Zymomonas mobilis ZMO1468, Uncharacterized protein

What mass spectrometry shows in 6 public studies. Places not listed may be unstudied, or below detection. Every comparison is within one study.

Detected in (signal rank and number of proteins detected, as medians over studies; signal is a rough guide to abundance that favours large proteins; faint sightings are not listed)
- cultured cells	no. 170 of 1500 (6 studies, 130 to 270)

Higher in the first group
- cellobiose-adapted growth vs glucose growth, in extracellular fraction (culture supernatant) of Zymomonas mobilis ZM4 expressing Caulobacter crescentus glycosyl hydrolase GH3: 1.8x (n=3)

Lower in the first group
- aerobic vs anaerobic growth, rich medium, stationary phase, in Zymomonas mobilis ZM4 cells grown in rich medium with glucose: 1.6x (n=3)
- 25% hydrolysate vs minimal medium, in Zymomonas mobilis ZM4 cultures grown anaerobically: 2.5x (n=3)
- 50% hydrolysate vs minimal medium, in Zymomonas mobilis ZM4 cultures grown anaerobically: 2.2x (n=3)
- 100% hydrolysate vs minimal medium, in Zymomonas mobilis ZM4 cultures grown anaerobically: 2.4x (n=3)